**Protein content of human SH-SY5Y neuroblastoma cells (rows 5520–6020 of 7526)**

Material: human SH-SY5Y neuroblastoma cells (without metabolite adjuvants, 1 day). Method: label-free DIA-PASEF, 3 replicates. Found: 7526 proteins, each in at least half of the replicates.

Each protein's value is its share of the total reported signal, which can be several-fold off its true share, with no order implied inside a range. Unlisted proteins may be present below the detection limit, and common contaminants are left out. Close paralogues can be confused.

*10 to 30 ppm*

| symbol | protein |
| --- | --- |
| ABCC4 | ATP-binding cassette sub-family C member 4 |
| ACAD10 | Acyl-CoA dehydrogenase family member 10 |
| ACADS | Short-chain specific acyl-CoA dehydrogenase, mitochondrial |
| ACE | Angiotensin-converting enzyme |
| ACOT11 | Acyl-coenzyme A thioesterase 11 |
| ACOX3 | Peroxisomal acyl-coenzyme A oxidase 3 |
| ACTR5 | Actin-related protein 5 |
| ACTR8 | Actin-related protein 8 |
| ADAT1 | tRNA-specific adenosine deaminase 1 |
| ADGRL1 | Adhesion G protein-coupled receptor L1 |
| AFG1L | AFG1-like ATPase |
| AKT2 | RAC-beta serine/threonine-protein kinase |
| ANAPC10 | Anaphase-promoting complex subunit 10 |
| ANKRD40 | Ankyrin repeat domain-containing protein 40 |
| ANKRD52 | Serine/threonine-protein phosphatase 6 regulatory ankyrin repeat subunit C |
| ANKS1A | Ankyrin repeat and SAM domain-containing protein 1A |
| APBA1 | Amyloid-beta A4 precursor protein-binding family A member 1 |
| APBA2 | Amyloid-beta A4 precursor protein-binding family A member 2 |
| ARAF | Serine/threonine-protein kinase A-Raf |
| ARHGAP36 | Rho GTPase-activating protein 36 |
| ARHGAP5 | Rho GTPase-activating protein 5 |
| ARHGDIB | Rho GDP-dissociation inhibitor 2 |
| ARID3B | AT-rich interactive domain-containing protein 3B |
| ARID4A | AT-rich interactive domain-containing protein 4A |
| ARID5B | AT-rich interactive domain-containing protein 5B |
| ARL15 | ADP-ribosylation factor-like protein 15 |
| ARMH3 | Armadillo-like helical domain-containing protein 3 |
| ASB3 | Ankyrin repeat and SOCS box protein 3 |
| ASF1B | Histone chaperone ASF1B |
| ATAD5 | ATPase family AAA domain-containing protein 5 |
| ATCAY | Caytaxin |
| ATG101 | Autophagy-related protein 101 |
| ATG13 | Autophagy-related protein 13 |
| ATG2B | Autophagy-related protein 2 homolog B |
| ATP9A | Probable phospholipid-transporting ATPase IIA |
| BAG3 | BAG family molecular chaperone regulator 3 |
| BAP1 | Ubiquitin carboxyl-terminal hydrolase BAP1 |
| BET1L | BET1-like protein |
| BLOC1S6 | Biogenesis of lysosome-related organelles complex 1 subunit 6 |
| BRAP | BRCA1-associated protein |
| BRMS1 | Breast cancer metastasis-suppressor 1 |
| BTBD1 | BTB/POZ domain-containing protein 1 |
| BTN2A1 | Butyrophilin subfamily 2 member A1 |
| C1orf52 | UPF0690 protein C1orf52 |
| C4A | Complement C4-A |
| CADM2 | Cell adhesion molecule 2 |
| CARMIL2 | Capping protein, Arp2/3 and myosin-I linker protein 2 |
| CCDC134 | Coiled-coil domain-containing protein 134 |
| CCDC90B | Coiled-coil domain-containing protein 90B, mitochondrial |
| CCDC91 | Coiled-coil domain-containing protein 91 |
| CCM2 | Cerebral cavernous malformations 2 protein |
| CCNB2 | G2/mitotic-specific cyclin-B2 |
| CDCA2 | Cell division cycle-associated protein 2 |
| CDCA7L | Cell division cycle-associated 7-like protein |
| CENPM | Centromere protein M |
| CENPN | Centromere protein N |
| CENPP | Centromere protein P |
| CEP128 | Centrosomal protein of 128 kDa |
| CEP76 | Centrosomal protein of 76 kDa |
| CHKB | Choline/ethanolamine kinase |
| CHPF | Chondroitin sulfate synthase 2 |
| CIAO2B | Cytosolic iron-sulfur assembly component 2B |
| CIAO3 | Cytosolic iron-sulfur assembly component 3 |
| CINP | Cyclin-dependent kinase 2-interacting protein |
| CLDND1 | Claudin domain-containing protein 1 |
| CLEC3B | Tetranectin |
| CLUAP1 | Clusterin-associated protein 1 |
| CNOT6 | CCR4-NOT transcription complex subunit 6 |
| COL18A1 | Collagen alpha-1(XVIII) chain |
| COMMD10 | COMM domain-containing protein 10 |
| COMMD9 | COMM domain-containing protein 9 |
| CPLX1 | Complexin-1 |
| CROT | Peroxisomal carnitine O-octanoyltransferase |
| CSNK1G3 | Casein kinase I isoform gamma-3 |
| CTSF | Cathepsin F |
| CUL7 | Cullin-7 |
| CYB5R4 | Cytochrome b5 reductase 4 |
| CYP2U1 | Cytochrome P450 2U1 |
| DACH2 | Dachshund homolog 2 |
| DAG1 | Dystroglycan 1 |
| DCP1B | mRNA-decapping enzyme 1B |
| DDHD1 | Phospholipase DDHD1 |
| DDHD2 | Triacylglycerol hydrolase DDHD2 |
| DENND4B | DENN domain-containing protein 4B |
| DHRSX | Polyprenol dehydrogenase |
| DLG5 | Disks large homolog 5 |
| DLX6 | Homeobox protein DLX-6 |
| DNAJB12 | DnaJ homolog subfamily B member 12 |
| DNAJC21 | DnaJ homolog subfamily C member 21 |
| DPP8 | Dipeptidyl peptidase 8 |
| DROSHA | Ribonuclease 3 |
| DTL | Denticleless protein homolog |
| DYM | Dymeclin |
| DYNC2I2 | Cytoplasmic dynein 2 intermediate chain 2 |
| EDEM3 | ER degradation-enhancing alpha-mannosidase-like protein 3 |
| EDRF1 | Erythroid differentiation-related factor 1 |
| EHHADH | Peroxisomal bifunctional enzyme |
| EIF1AD | Probable RNA-binding protein EIF1AD |
| ELP4 | Elongator complex protein 4 |
| EML5 | Echinoderm microtubule-associated protein-like 5 |
| ERAP2 | Endoplasmic reticulum aminopeptidase 2 |
| ERBIN | Erbin |
| ERCC1 | DNA excision repair protein ERCC-1 |
| ERCC6 | DNA excision repair protein ERCC-6 |
| ERF | ETS domain-containing transcription factor ERF |
| ESCO2 | N-acetyltransferase ESCO2 |
| EXT2 | Exostosin-2 |
| FAM221A | Protein FAM221A |
| FASTKD1 | FAST kinase domain-containing protein 1, mitochondrial |
| FBXO2 | F-box only protein 2 |
| FBXW2 | F-box/WD repeat-containing protein 2 |
| FBXW9 | F-box/WD repeat-containing protein 9 |
| FER | Tyrosine-protein kinase Fer |
| FIRRM | FIGNL1-interacting regulator of recombination and mitosis |
| FIZ1 | Flt3-interacting zinc finger protein 1 |
| FOXJ3 | Forkhead box protein J3 |
| FRMD8 | FERM domain-containing protein 8 |
| FSTL1 | Follistatin-related protein 1 |
| GALNT16 | Polypeptide N-acetylgalactosaminyltransferase 16 |
| GBP1 | Guanylate-binding protein 1 |
| GET1 | Guided entry of tail-anchored proteins factor 1 |
| GGCX | Vitamin K-dependent gamma-carboxylase |
| GLB1L2 | Beta-galactosidase-1-like protein 2 |
| GLTP | Glycolipid transfer protein |
| GNG4 | Guanine nucleotide-binding protein G(I)/G(S)/G(O) subunit gamma-4 |
| GOLGA4 | Golgin subfamily A member 4 |
| GPATCH1 | G patch domain-containing protein 1 |
| GPATCH8 | G patch domain-containing protein 8 |
| GSKIP | GSK3B-interacting protein |
| GSTT1 | Glutathione S-transferase theta-1 |
| GTF2IRD1 | General transcription factor II-I repeat domain-containing protein 1 |
| GUCY1B1 | Guanylate cyclase soluble subunit beta-1 |
| GUF1 | Translation factor GUF1, mitochondrial |
| GULP1 | PTB domain-containing engulfment adapter protein 1 |
| HACL1 | 2-hydroxyacyl-CoA lyase 1 |
| HAUS3 | HAUS augmin-like complex subunit 3 |
| HDAC4 | Histone deacetylase 4 |
| HDAC7 | Histone deacetylase 7 |
| HECTD3 | E3 ubiquitin-protein ligase HECTD3 |
| HECTD4 | Probable E3 ubiquitin-protein ligase HECTD4 |
| HJURP | Holliday junction recognition protein |
| HMCES | Abasic site processing protein HMCES |
| HMGXB4 | HMG domain-containing protein 4 |
| HMMR | Hyaluronan mediated motility receptor |
| HOMER3 | Homer protein homolog 3 |
| HOOK2 | Protein Hook homolog 2 |
| IBTK | Inhibitor of Bruton tyrosine kinase |
| IFT22 | Intraflagellar transport protein 22 homolog |
| IFT56 | Intraflagellar transport protein 56 |
| IFT70A | Intraflagellar transport protein 70A |
| IKBKB | Inhibitor of nuclear factor kappa-B kinase subunit beta |
| ING3 | Inhibitor of growth protein 3 |
| ING4 | Inhibitor of growth protein 4 |
| INO80C | INO80 complex subunit C |
| INTS14 | Integrator complex subunit 14 |
| ISL2 | Insulin gene enhancer protein ISL-2 |
| ITFG2 | KICSTOR complex protein ITFG2 |
| ITPRIP | Inositol 1,4,5-trisphosphate receptor-interacting protein |
| JAK1 | Tyrosine-protein kinase JAK1 |
| JAKMIP1 | Janus kinase and microtubule-interacting protein 1 |
| KAT2A | Histone acetyltransferase KAT2A |
| KAT6A | Histone acetyltransferase KAT6A |
| KATNA1 | Katanin p60 ATPase-containing subunit A1 |
| KBTBD7 | Kelch repeat and BTB domain-containing protein 7 |
| KDM4A | Lysine-specific demethylase 4A |
| KDM5B | Lysine-specific demethylase 5B |
| KHDC4 | KH homology domain-containing protein 4 |
| KIAA1191 | Putative monooxygenase p33MONOX |
| KLF3 | Krueppel-like factor 3 |
| KLHL22 | Kelch-like protein 22 |
| KMT2B | Histone-lysine N-methyltransferase 2B |
| KNSTRN | Small kinetochore-associated protein |
| KRIT1 | Krev interaction trapped protein 1 |
| LATS1 | Serine/threonine-protein kinase LATS1 |
| LENG1 | Leukocyte receptor cluster member 1 |
| LHPP | Phospholysine phosphohistidine inorganic pyrophosphate phosphatase |
| LIMK2 | LIM domain kinase 2 |
| LIN37 | Protein lin-37 homolog |
| LIPA | Lysosomal acid lipase/cholesteryl ester hydrolase |
| LMBR1 | Limb region 1 protein homolog |
| MACO1 | Macoilin |
| MAFG | Transcription factor MafG |
| MAGED4 | Melanoma-associated antigen D4 |
| MAN2A1 | Alpha-mannosidase 2 |
| MAN2C1 | Alpha-mannosidase 2C1 |
| MAP3K1 | Mitogen-activated protein kinase kinase kinase 1 |
| MAP3K20 | Mitogen-activated protein kinase kinase kinase 20 |
| MAP4K3 | Mitogen-activated protein kinase kinase kinase kinase 3 |
| MAPK7 | Mitogen-activated protein kinase 7 |
| MBIP | MAP3K12-binding inhibitory protein 1 |
| MCL1 | Induced myeloid leukemia cell differentiation protein Mcl-1 |
| MCM10 | Protein MCM10 homolog |
| MEA1 | Male-enhanced antigen 1 |
| MED13 | Mediator of RNA polymerase II transcription subunit 13 |
| MELK | Maternal embryonic leucine zipper kinase |
| MEX3C | RNA-binding E3 ubiquitin-protein ligase MEX3C |
| MFAP2 | Microfibrillar-associated protein 2 |
| MICALL1 | MICAL-like protein 1 |
| MKRN1 | E3 ubiquitin-protein ligase makorin-1 |
| MMAA | Methylmalonic aciduria type A protein, mitochondrial |
| MMS22L | Protein MMS22-like |
| MNAT1 | CDK-activating kinase assembly factor MAT1 |
| MRM2 | rRNA methyltransferase 2, mitochondrial |
| MRTFA | Myocardin-related transcription factor A |
| MSL1 | Male-specific lethal 1 homolog |
| MTERF1 | Transcription termination factor 1, mitochondrial |
| MTFMT | Methionyl-tRNA formyltransferase, mitochondrial |
| MTMR14 | Phosphatidylinositol-3,5-bisphosphate 3-phosphatase MTMR14 |
| MTNAP1 | Mitochondrial nucleoid-associated protein 1 |
| MYLK | Myosin light chain kinase, smooth muscle |
| N4BP1 | NEDD4-binding protein 1 |
| N4BP2 | NEDD4-binding protein 2 |
| NADSYN1 | Glutamine-dependent NAD(+) synthetase |
| NANP | N-acylneuraminate-9-phosphatase |
| NARF | Nuclear prelamin A recognition factor |
| NCOA1 | Nuclear receptor coactivator 1 |
| NCOA2 | Nuclear receptor coactivator 2 |
| NCR3LG1 | Natural cytotoxicity triggering receptor 3 ligand 1 |
| NDE1 | Nuclear distribution protein nudE homolog 1 |
| NDRG1 | Protein NDRG1 |
| NEO1 | Neogenin |
| NF2 | Merlin |
| NFRKB | Nuclear factor related to kappa-B-binding protein |
| NFX1 | Transcriptional repressor NF-X1 |
| NHSL2 | NHS-like protein 2 |
| NIPSNAP3B | Protein NipSnap homolog 3B |
| NLGN4X | Neuroligin-4, X-linked |
| NME6 | Nucleoside diphosphate kinase 6 |
| NMNAT1 | Nicotinamide/nicotinic acid mononucleotide adenylyltransferase 1 |
| NMRAL1 | NmrA-like family domain-containing protein 1 |
| NOPCHAP1 | NOP protein chaperone 1 |
| NR2F1 | COUP transcription factor 1 |
| NSMAF | Protein FAN |
| NTAN1 | Protein N-terminal asparagine amidohydrolase |
| ORC6 | Origin recognition complex subunit 6 |
| OSCP1 | Protein OSCP1 |
| PAFAH2 | Platelet-activating factor acetylhydrolase 2, cytoplasmic |
| PALD1 | Paladin |
| PALS1 | Protein PALS1 |
| PDK2 | [Pyruvate dehydrogenase (acetyl-transferring)] kinase isozyme 2, mitochondrial |
| PDLIM3 | PDZ and LIM domain protein 3 |
| PDZD8 | PDZ domain-containing protein 8 |
| PECR | Peroxisomal trans-2-enoyl-CoA reductase |
| PEG10 | Retrotransposon-derived protein PEG10 |
| PEX6 | Peroxisomal ATPase PEX6 |
| PHAF1 | Phagosome assembly factor 1 |
| PI4K2B | Phosphatidylinositol 4-kinase type 2-beta |
| PIBF1 | Progesterone-induced-blocking factor 1 |
| PIGG | GPI ethanolamine phosphate transferase 2, catalytic subunit |
| PMS1 | PMS1 protein homolog 1 |
| POLE2 | DNA polymerase epsilon subunit 2 |
| POLR2D | DNA-directed RNA polymerase II subunit RPB4 |
| POLR2M | DNA-directed RNA polymerase II subunit GRINL1A |
| POLR3K | DNA-directed RNA polymerase III subunit RPC10 |
| PPP1R14B | Protein phosphatase 1 regulatory subunit 14B |
| PPP6R2 | Serine/threonine-protein phosphatase 6 regulatory subunit 2 |
| PRDM2 | PR domain zinc finger protein 2 |
| PRKG1 | cGMP-dependent protein kinase 1 |
| PRKRIP1 | PRKR-interacting protein 1 |
| PROS1 | Vitamin K-dependent protein S |
| PRPF18 | Pre-mRNA-splicing factor 18 |
| PRR36 | Proline-rich protein 36 |
| PSD3 | PH and SEC7 domain-containing protein 3 |
| PSTPIP2 | Proline-serine-threonine phosphatase-interacting protein 2 |
| PTDSS2 | Phosphatidylserine synthase 2 |
| PTPMT1 | Phosphatidylglycerophosphatase and protein-tyrosine phosphatase 1 |
| PTPRA | Receptor-type tyrosine-protein phosphatase alpha |
| PTS | 6-pyruvoyl tetrahydrobiopterin synthase |
| QSER1 | Glutamine and serine-rich protein 1 |
| R3HCC1 | R3H and coiled-coil domain-containing protein 1 |
| RAB11FIP1 | Rab11 family-interacting protein 1 |
| RAB27B | Ras-related protein Rab-27B |
| RABEPK | Rab9 effector protein with kelch motifs |
| RADIL | Ras-associating and dilute domain-containing protein |
| RALBP1 | RalA-binding protein 1 |
| RAP1GAP | Rap1 GTPase-activating protein 1 |
| RAVER2 | Ribonucleoprotein PTB-binding 2 |
| RB1CC1 | RB1-inducible coiled-coil protein 1 |
| RBIS | Ribosomal biogenesis factor |
| RBM45 | RNA-binding protein 45 |
| RBSN | Rabenosyn-5 |
| RCHY1 | RING finger and CHY zinc finger domain-containing protein 1 |
| RCN3 | Reticulocalbin-3 |
| RELB | Transcription factor RelB |
| RFK | Riboflavin kinase |
| RFXAP | Regulatory factor X-associated protein |
| RGS12 | Regulator of G-protein signaling 12 |
| RHOBTB3 | Rho-related BTB domain-containing protein 3 |
| RIN1 | Ras and Rab interactor 1 |
| RLF | Zinc finger protein Rlf |
| RMC1 | Regulator of MON1-CCZ1 complex |
| RNF169 | E3 ubiquitin-protein ligase RNF169 |
| RNF170 | E3 ubiquitin-protein ligase RNF170 |
| RNF220 | E3 ubiquitin-protein ligase RNF220 |
| ROGDI | Protein rogdi homolog |
| RPP25L | Ribonuclease P protein subunit p25-like protein |
| RPS6KA4 | Ribosomal protein S6 kinase alpha-4 |
| RPUSD4 | Pseudouridylate synthase RPUSD4, mitochondrial |
| RSRC1 | Serine/Arginine-related protein 53 |
| RUNDC3A | RUN domain-containing protein 3A |
| RXRG | Retinoic acid receptor RXR-gamma |
| SATB2 | DNA-binding protein SATB2 |
| SCAI | Protein SCAI |
| SCARB1 | Scavenger receptor class B member 1 |
| SCGN | Secretagogin |
| SCYL3 | Protein-associating with the carboxyl-terminal domain of ezrin |
| SDSL | Serine dehydratase-like |
| SEC22A | Vesicle-trafficking protein SEC22a |
| SEPHS2 | Selenide, water dikinase 2 |
| SEPTIN4 | Septin-4 |
| SERPINB9 | Serpin B9 |
| SETD2 | Histone-lysine N-methyltransferase SETD2 |
| SETX | Probable helicase senataxin |
| SGPP1 | Sphingosine-1-phosphate phosphatase 1 |
| SH3PXD2A | SH3 and PX domain-containing protein 2A |
| SLC12A4 | Solute carrier family 12 member 4 |
| SLC20A1 | Sodium-dependent phosphate transporter 1 |
| SLC25A32 | Solute carrier family 25 member 32 |
| SLC27A1 | Long-chain fatty acid transport protein 1 |
| SLC38A10 | Solute carrier family 38 member 10 |
| SLC39A11 | Zinc transporter ZIP11 |
| SLC4A2 | Anion exchange protein 2 |
| SMARCAL1 | SWI/SNF-related matrix-associated actin-dependent regulator of chromatin subfamily A-like protein 1 |
| SMG1 | Serine/threonine-protein kinase SMG1 |
| SMG7 | Nonsense-mediated mRNA decay factor SMG7 |
| SNAP47 | Synaptosomal-associated protein 47 |
| SNX8 | Sorting nexin-8 |
| SORBS1 | Sorbin and SH3 domain-containing protein 1 |
| SORL1 | Sortilin-related receptor |
| SPART | Spartin |
| SPDL1 | Protein Spindly |
| SPECC1 | Cytospin-B |
| SPIN2A | Spindlin-2A |
| SQOR | Sulfide:quinone oxidoreductase, mitochondrial |
| SRA1 | Steroid receptor RNA activator 1 |
| SRGAP2B | SLIT-ROBO Rho GTPase-activating protein 2B |
| ST7 | Suppressor of tumorigenicity 7 protein |
| STAMBPL1 | AMSH-like protease |
| STAT2 | Signal transducer and activator of transcription 2 |
| STK38L | Serine/threonine-protein kinase 38-like |
| STXBP4 | Syntaxin-binding protein 4 |
| SYNGR1 | Synaptogyrin-1 |
| SYNJ1 | Synaptojanin-1 |
| SYT2 | Synaptotagmin-2 |
| TAB2 | TGF-beta-activated kinase 1 and MAP3K7-binding protein 2 |
| TAF1 | Transcription initiation factor TFIID subunit 1 |
| TAF1B | TATA box-binding protein-associated factor RNA polymerase I subunit B |
| TAF3 | Transcription initiation factor TFIID subunit 3 |
| TAF7 | Transcription initiation factor TFIID subunit 7 |
| TARBP2 | RISC-loading complex subunit TARBP2 |
| TATDN3 | Deoxyribonuclease TATDN3 |
| TBC1D16 | TBC1 domain family member 16 |
| TCF25 | Ribosome quality control complex subunit TCF25 |
| TENM3 | Teneurin-3 |
| THAP12 | 52 kDa repressor of the inhibitor of the protein kinase |
| THEM4 | Acyl-coenzyme A thioesterase THEM4 |
| TIMM8B | Mitochondrial import inner membrane translocase subunit Tim8 B |
| TMCC1 | Transmembrane and coiled-coil domains protein 1 |
| TMEM131 | Transmembrane protein 131 |
| TMEM135 | Transmembrane protein 135 |
| TMEM168 | Transmembrane protein 168 |
| TMEM259 | Membralin |
| TMEM41A | Transmembrane protein 41A |
| TNIP1 | TNFAIP3-interacting protein 1 |
| TONSL | Tonsoku-like protein |
| TPST1 | Protein-tyrosine sulfotransferase 1 |
| TRAFD1 | TRAF-type zinc finger domain-containing protein 1 |
| TRAPPC10 | Trafficking protein particle complex subunit 10 |
| TRIM21 | E3 ubiquitin-protein ligase TRIM21 |
| TRIM32 | E3 ubiquitin-protein ligase TRIM32 |
| TSC22D4 | TSC22 domain family protein 4 |
| TSEN54 | tRNA-splicing endonuclease subunit Sen54 |
| TSTD1 | Thiosulfate:glutathione sulfurtransferase |
| TTC17 | Tetratricopeptide repeat protein 17 |
| TTC8 | Tetratricopeptide repeat protein 8 |
| TTK | Dual specificity protein kinase TTK |
| TUBGCP6 | Gamma-tubulin complex component 6 |
| TUT7 | Terminal uridylyltransferase 7 |
| TXNDC15 | Thioredoxin domain-containing protein 15 |
| TYK2 | Non-receptor tyrosine-protein kinase TYK2 |
| UBAC1 | Ubiquitin-associated domain-containing protein 1 |
| UBR2 | E3 ubiquitin-protein ligase UBR2 |
| UNC13B | Protein unc-13 homolog B |
| UNC5C | Netrin receptor UNC5C |
| USP16 | Ubiquitin carboxyl-terminal hydrolase 16 |
| USP42 | Ubiquitin carboxyl-terminal hydrolase 42 |
| VAMP4 | Vesicle-associated membrane protein 4 |
| VMA22 | Vacuolar ATPase assembly protein VMA22 |
| VPS37C | Vacuolar protein sorting-associated protein 37C |
| VRK3 | Serine/threonine-protein kinase VRK3 |
| WDR45 | WD repeat domain phosphoinositide-interacting protein 4 |
| WDR54 | WD repeat-containing protein 54 |
| WDTC1 | WD and tetratricopeptide repeats protein 1 |
| WLS | Protein wntless homolog |
| WRAP53 | Telomerase Cajal body protein 1 |
| WWOX | WW domain-containing oxidoreductase |
| XIAP | E3 ubiquitin-protein ligase XIAP |
| XRCC3 | DNA repair protein XRCC3 |
| YY2 | Transcription factor YY2 |
| ZBED1 | E3 SUMO-protein ligase ZBED1 |
| ZC3H7A | Zinc finger CCCH domain-containing protein 7A |
| ZCCHC17 | Zinc finger CCHC domain-containing protein 17 |
| ZDHHC17 | Palmitoyltransferase ZDHHC17 |
| ZDHHC6 | Palmitoyltransferase ZDHHC6 |
| ZNF121 | Zinc finger protein 121 |
| ZNF143 | Zinc finger protein 143 |
| ZNF16 | Zinc finger protein 16 |
| ZNF358 | Zinc finger protein 358 |
| ZNF516 | Zinc finger protein 516 |
| ZNF536 | Zinc finger protein 536 |
| ZNF644 | Zinc finger protein 644 |
| ZNF655 | Zinc finger protein 655 |
| ZNF76 | Zinc finger protein 76 |
| ZNF8 | Zinc finger protein 8 |
| ZNG1A | Zinc-regulated GTPase metalloprotein activator 1A |
| ZNHIT6 | Box C/D snoRNA protein 1 |
| ZNRF2 | E3 ubiquitin-protein ligase ZNRF2 |
| ZZEF1 | Zinc finger ZZ-type and EF-hand domain-containing protein 1 |

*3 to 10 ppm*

| symbol | name |
| --- | --- |
| APOBEC3C | DNA dC->dU-editing enzyme APOBEC-3C |
| ARHGAP12 | Rho GTPase-activating protein 12 |
| ARHGEF10 | Rho guanine nucleotide exchange factor 10 |
| ARHGEF10L | Rho guanine nucleotide exchange factor 10-like protein |
| ASS1 | Argininosuccinate synthase |
| ATP13A3 | Polyamine-transporting ATPase 13A3 |
| ATXN7L2 | Ataxin-7-like protein 2 |
| BCLAF3 | BCLAF1 and THRAP3 family member 3 |
| BRSK2 | Serine/threonine-protein kinase BRSK2 |
| C2orf69 | Mitochondrial protein C2orf69 |
| CAMSAP3 | Calmodulin-regulated spectrin-associated protein 3 |
| CBFA2T2 | Protein CBFA2T2 |
| CBLL1 | E3 ubiquitin-protein ligase Hakai |
| CDK5RAP1 | Mitochondrial tRNA methylthiotransferase CDK5RAP1 |
| CHD6 | Chromodomain-helicase-DNA-binding protein 6 |
| CHEK1 | Serine/threonine-protein kinase Chk1 |
| CPNE8 | Copine-8 |
| CRADD | Death domain-containing protein CRADD |
| CTU2 | Cytoplasmic tRNA 2-thiolation protein 2 |
| DENND6A | Protein DENND6A |
| DOCK6 | Dedicator of cytokinesis protein 6 |
| DUS1L | tRNA-dihydrouridine(16/17) synthase [NAD(P)(+)]-like |
| E2F4 | Transcription factor E2F4 |
| EHBP1L1 | EH domain-binding protein 1-like protein 1 |
| EXOG | Nuclease EXOG, mitochondrial |
| FAM98C | Protein FAM98C |
| FBLIM1 | Filamin-binding LIM protein 1 |
| FYN | Tyrosine-protein kinase Fyn |
| GCC2 | GRIP and coiled-coil domain-containing protein 2 |
| GFOD2 | Glucose-fructose oxidoreductase domain-containing protein 2 |
| GNA12 | Guanine nucleotide-binding protein subunit alpha-12 |
| GNPDA2 | Glucosamine-6-phosphate deaminase 2 |
| GRAMD4 | GRAM domain-containing protein 4 |
| KCTD17 | BTB/POZ domain-containing protein KCTD17 |
| KIF16B | Kinesin-like protein KIF16B |
| KIF18B | Kinesin-like protein KIF18B |
| MANSC1 | MANSC domain-containing protein 1 |
| MAPK12 | Mitogen-activated protein kinase 12 |
| MIF4GD | MIF4G domain-containing protein |
| MKLN1 | Muskelin |
| MTG2 | Mitochondrial ribosome-associated GTPase 2 |
| NAF1 | H/ACA ribonucleoprotein complex non-core subunit NAF1 |
| NCOA6 | Nuclear receptor coactivator 6 |
| NDUFAF6 | NADH dehydrogenase (ubiquinone) complex I, assembly factor 6 |
| NIBAN1 | Protein Niban 1 |
| NID1 | Nidogen-1 |
| PCBP4 | Poly(rC)-binding protein 4 |
| PCGF6 | Polycomb group RING finger protein 6 |
| PDCD2 | Programmed cell death protein 2 |
| PDCD7 | Programmed cell death protein 7 |
| PDZRN3 | E3 ubiquitin-protein ligase PDZRN3 |
| PGBD5 | PiggyBac transposable element-derived protein 5 |
| PHC3 | Polyhomeotic-like protein 3 |
| PLTP | Phospholipid transfer protein |
| PNMA2 | Paraneoplastic antigen Ma2 |
| POLR2J | DNA-directed RNA polymerase II subunit RPB11-a |
| PPP1R13L | RelA-associated inhibitor |
| PRKAB2 | 5'-AMP-activated protein kinase subunit beta-2 |
| PRKCE | Protein kinase C epsilon type |
| PRMT9 | Protein arginine N-methyltransferase 9 |
| RBCK1 | RanBP-type and C3HC4-type zinc finger-containing protein 1 |
| RIGI | Antiviral innate immune response receptor RIG-I |
| RIMS3 | Regulating synaptic membrane exocytosis protein 3 |
| RPUSD3 | Mitochondrial mRNA pseudouridine synthase RPUSD3 |
| SLC25A14 | Brain mitochondrial carrier protein 1 |
| SLC27A6 | Long-chain fatty acid transport protein 6 |
| SLC35E1 | Solute carrier family 35 member E1 |
| SNX11 | Sorting nexin-11 |
| SNX18 | Sorting nexin-18 |
| SPRED2 | Sprouty-related, EVH1 domain-containing protein 2 |
| STIM2 | Stromal interaction molecule 2 |
| SYNE3 | Nesprin-3 |
| TAP1 | Antigen peptide transporter 1 |
| TEFM | Transcription elongation factor, mitochondrial |
| TRIM11 | E3 ubiquitin-protein ligase TRIM11 |
| TRIM47 | E3 ubiquitin-protein ligase TRIM47 |
| USP32 | Ubiquitin carboxyl-terminal hydrolase 32 |
| WASF2 | Actin-binding protein WASF2 |
| WDR35 | WD repeat-containing protein 35 |
| ZBTB21 | Zinc finger and BTB domain-containing protein 21 |
| ZDHHC7 | Palmitoyltransferase ZDHHC7 |
| ZFAND3 | AN1-type zinc finger protein 3 |
| ZNF664 | Zinc finger protein 664 |